Title: TGGT1_247000, Tetratricopeptide repeat-containing protein, Toxoplasma gondii [S7WH26]

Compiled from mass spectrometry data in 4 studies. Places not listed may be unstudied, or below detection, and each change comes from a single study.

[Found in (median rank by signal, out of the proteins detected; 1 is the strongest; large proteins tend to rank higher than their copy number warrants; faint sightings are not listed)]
• tachyzoites  rank 1200 of 4800 (2 studies, 1100 to 1300)
• cultured cells  rank 1400 of 2600 (1 study)

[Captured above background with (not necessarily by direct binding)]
• streptavidin pull-downs from extracellular Toxoplasma gondii RH tachyzoites after biotin labelling | CRMPB-TurboID biotinylation vs untagged control | quantified only in CRMPB-TurboID (n=2)